# Mus musculus Coiled-coil domain-containing protein 187 (Ccdc187)

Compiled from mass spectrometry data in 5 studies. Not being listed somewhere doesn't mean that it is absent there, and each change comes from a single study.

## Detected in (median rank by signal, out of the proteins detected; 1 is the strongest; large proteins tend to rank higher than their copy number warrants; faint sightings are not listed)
  alveolar type 2 cells	rank 2400 of 3700 (1 study)
  lung	rank 4500 of 9100 (3 studies, 2100 to 6600)
  IMG microglial cells	rank 5100 of 7300 (1 study)